== Brain metabolites at day 14 versus day 3 of S. aureus craniotomy infection in mice ==

A skull bone flap is incubated with Staphylococcus aureus USA300 and reimplanted, and the bacteria form a biofilm on the bone. Brain tissue beneath the flap was homogenized and cleared of cells, and the supernatant was profiled by untargeted hydrophilic-interaction LC-MS in negative ion mode. Samples taken at 14 days after infection are compared with samples taken at 3 days.

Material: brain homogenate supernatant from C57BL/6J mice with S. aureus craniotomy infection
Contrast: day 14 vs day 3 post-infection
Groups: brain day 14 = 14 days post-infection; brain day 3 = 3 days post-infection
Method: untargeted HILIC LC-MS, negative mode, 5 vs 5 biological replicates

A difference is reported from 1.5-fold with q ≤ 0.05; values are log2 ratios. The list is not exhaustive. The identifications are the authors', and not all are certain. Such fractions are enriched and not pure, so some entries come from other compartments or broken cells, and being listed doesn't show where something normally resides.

Of 65 compounds tested, none was higher and 1 lower in “brain day 14” than in “brain day 3”.

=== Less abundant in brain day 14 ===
Fructosylglycine: -1.6, 5/5 agree.

The brain metabolite profile is largely stable between these two time points. Fructosylglycine, a glucose adduct of glycine, declines steadily, with day 7 falling in between day 3 and day 14.